Title: Smad5 – Mothers against decapentaplegic homolog 5 in Mus musculus

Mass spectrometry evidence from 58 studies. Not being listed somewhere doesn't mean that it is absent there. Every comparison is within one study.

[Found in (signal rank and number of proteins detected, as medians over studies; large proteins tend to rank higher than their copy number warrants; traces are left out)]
• spinal cord macrophages  #1600 of 8400 (1 study)
• astrocytes  #1700 of 6200 (1 study)
• spinal cord neural stem cells  #1900 of 5400 (1 study)
• spinal cord stem cell cultures  #1900 of 4900 (1 study)
• posterior presomitic mesoderm  #2600 of 7400 (1 study)
• neural stem cells  #2400 of 6500 (2 studies, 1900 to 3000)
• anterior presomitic mesoderm  #2700 of 7500 (1 study)
• somites  #2700 of 7500 (1 study)
• embryonic cerebral cortex  #2700 of 5300 (1 study)
• kidney glomerulus  #3500 of 8800 (1 study)
• glomerulus  #3200 of 7400 (2 studies, 2800 to 3600)
• microglia  #3700 of 8500 (2 studies, 1000 to 6400)
• mIMCD3 cells  #3000 of 5500 (1 study)
• head  #3100 of 5800 (1 study)
• embryo  #3200 of 5700 (1 study)
• fibroblasts  #3500 of 6400 (2 studies, 3300 to 3800)
• liver  #4100 of 8600 (5 studies, 710 to 7100)
• hepatoma cells  #4200 of 8600 (1 study)
• embryonic fibroblasts  #3700 of 6900 (7 studies, 2600 to 5600)
• subcutaneous adipose tissue  #4200 of 8700 (1 study)
• lung fibroblasts  #3800 of 7100 (1 study)
• cardiac outflow tract  #3700 of 6200 (1 study)
• bone marrow-derived macrophages  #3300 of 5100 (1 study)
• visceral adipose tissue  #4600 of 8700 (1 study)
• C2C12 cells  #4300 of 7200 (1 study)
• brown adipose tissue  #3900 of 6000 (3 studies, 3200 to 4800)
• brain  #5100 of 9900 (1 study)
• BMA3.1A7 cells  #3800 of 5500 (1 study)
• adipose tissue  #4200 of 6500 (1 study)
• kidney  #4700 of 8200 (3 studies, 2800 to 7200)
• tenocytes  #4200 of 6200 (1 study)
• embryonic stem cells  #4200 of 6500 (2 studies, 3800 to 4700)
• spinal cord  #4400 of 6900 (1 study)
• RAW264.7 cells  #4200 of 6200 (1 study)
• lung  #4900 of 8300 (2 studies, 4700 to 5100)
• ML-1 cells  #4500 of 7000 (1 study)
• cerebral cortex  #5100 of 8600 (1 study)
• blood progenitor cells  #5000 of 8300 (1 study)
• ovary  #5000 of 7900 (1 study)
• testis  #5600 of 9600 (2 studies, 4800 to 6500)
• spleen  #5300 of 8100 (3 studies, 4000 to 6200)
• glomeruli  #6100 of 9700 (1 study)
• thalamus  #6100 of 8800 (1 study)

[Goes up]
• splenic CD23+ B cells from mice, purified and stimulated in vitro; TLR9 ligand added vs none, in wild-type B cells stimulated with anti-IgM and anti-CD40: 1.4x (n=4)
• splenic CD23+ B cells from mice, purified and stimulated in vitro; TLR9 ligand added vs none, in Rock1 knockout B cells stimulated with anti-IgM and anti-CD40: 1.6x (n=4)
• mouse embryonic stem cell-derived gastruloids; 120 h vs 0 h: 1.7x (n=3)
• quiescent primary lung fibroblasts from mice, grown to confluence in culture; 450 mOsm/l medium vs 350 mOsm/l control, both at 37 °C: 1.3x (n=2)
• mouse MH22a hepatoma cells; tirapazamine-resistant subline (kept in 5 µM tirapazamine) vs parental line: 1.4x (n=3)
• sorted male germ cells from mouse testis; zygotene vs leptotene spermatocytes: 2.1x (n=3)

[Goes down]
• cytoplasmic fraction of bone marrow cells from INR leukemic mice co-cultured with bone marrow endothelial cells; Compound 27 Elovl1 inhibitor (5 days) vs vehicle: 1.5x (n=3)
• membrane fraction of bone marrow cells from INR leukemic mice co-cultured with bone marrow endothelial cells; Compound 27 Elovl1 inhibitor (7 days) vs vehicle: 1.5x (n=3)
• subcutaneous white adipose tissue of male C57BL/6J mice; cold (5 °C) vs thermoneutral (30 °C), 3 weeks: 1.6x (n=5)

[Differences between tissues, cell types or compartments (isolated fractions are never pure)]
• Mus musculus nuclear extract; lung vs liver, ZT10: 1.8x higher (n=3)